**Sodium-dependent phosphate transport protein 2B (SLC34A2) in Bos taurus [Q27960]**

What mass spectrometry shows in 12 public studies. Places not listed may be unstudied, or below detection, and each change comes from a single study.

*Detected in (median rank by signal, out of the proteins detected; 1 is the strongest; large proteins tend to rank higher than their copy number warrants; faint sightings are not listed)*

milk (Bos mutus with Bos taurus) — no. 22 of 410 (1 study)
sour cream (microbial community with Bos taurus) — no. 27 of 400 (1 study)
milk somatic cells — no. 68 of 1500 (1 study)
milk — no. 48 of 400 (3 studies, 22 to 71)
cottage cheese (microbial community with Bos taurus) — no. 96 of 700 (1 study)
Brie cheese (microbial community with Bos taurus) — no. 160 of 1400 (1 study)
kefir (microbial community with Bos taurus) — no. 88 of 390 (1 study)
yogurt (microbial community with Bos taurus) — no. 110 of 580 (1 study)
blastocyst — no. 310 of 2200 (2 studies, 310 to 320)

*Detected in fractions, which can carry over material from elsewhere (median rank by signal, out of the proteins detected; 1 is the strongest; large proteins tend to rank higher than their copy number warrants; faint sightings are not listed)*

milk, extracellular vesicles — no. 12 of 500 (2 studies, 9 to 16)
infant formula, extracellular vesicles — no. 19 of 480 (1 study)
uterine fluid, extracellular vesicles — no. 140 of 1600 (2 studies, 37 to 250)
seminal plasma, extracellular vesicles — no. 320 of 1800 (1 study)

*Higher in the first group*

blastocyst vs 8-12 cell stage, in pools of 4 in vivo-developed embryos from Holstein donor cows: 12× (n=4)

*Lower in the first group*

5 days of high-intensity feed restriction vs before restriction, in skimmed milk of mid-lactation Holstein cows: 1.7× (n=8)